# N-Methylisoleucine

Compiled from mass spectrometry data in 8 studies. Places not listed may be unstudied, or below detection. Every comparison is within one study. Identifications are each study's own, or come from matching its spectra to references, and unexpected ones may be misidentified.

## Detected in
  blood serum (Mus musculus) [2 studies]
  fruit (Eriobotrya japonica) [1 study]
  jejunum lumen (Homo sapiens) [1 study]
  blood serum (Homo sapiens) [1 study]
  urine (Homo sapiens) [1 study]
  heart (Mus musculus) [1 study]
  small intestine lumen (microbial community with Homo sapiens) [1 study]
  stool (microbial community with Homo sapiens) [1 study]

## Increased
  serum of female C57BL/6J mice bearing subcutaneous tumors; low-fiber purified diet vs chow, both with anti-PD-1: 13× (n=8)